# Hypothetical lipoprotein (Fjoh_4343), Flavobacterium johnsoniae

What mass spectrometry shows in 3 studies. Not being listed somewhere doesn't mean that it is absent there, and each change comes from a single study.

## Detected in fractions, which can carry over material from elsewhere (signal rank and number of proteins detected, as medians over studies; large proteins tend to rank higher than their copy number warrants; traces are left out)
* cultured cells, membranes | #70 of 1700 (2 studies, 63 to 78)
* cultured cells, culture medium | #320 of 1200 (1 study)
* cultured cells, outer membrane | #410 of 1800 (1 study)